ABC-type transporter, periplasmic component: PepT family (dppA1b) in Cupriavidus necator

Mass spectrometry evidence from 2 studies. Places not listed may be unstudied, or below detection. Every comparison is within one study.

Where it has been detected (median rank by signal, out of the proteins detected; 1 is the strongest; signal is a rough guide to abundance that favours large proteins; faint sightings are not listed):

- cultured cells: rank 160 of 3100 (2 studies, 65 to 260)

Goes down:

- dilution rate 0.25 per h vs 0.05 per h, both fructose-limited — Cupriavidus necator H16 cells from substrate-limited chemostats — 1.8-fold (n=4)
- 5% CO2 vs 0.05% CO2 — Cupriavidus necator H16 strain 2071 autotrophic cultures — 2.7-fold (n=3)